**Peptidylprolyl isomerase (FKBP9) in Canis lupus**

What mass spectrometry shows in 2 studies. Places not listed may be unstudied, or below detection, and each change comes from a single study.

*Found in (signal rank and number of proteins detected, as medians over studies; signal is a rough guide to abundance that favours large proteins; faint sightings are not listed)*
• endothelial colony-forming cells — rank 330 of 7200 (1 study)
• MDCK cells (Canis lupus familiaris with Influenza A virus) — rank 340 of 1300 (1 study)
• SI-6 cells (Canis lupus familiaris with Influenza A virus) — rank 400 of 1300 (1 study)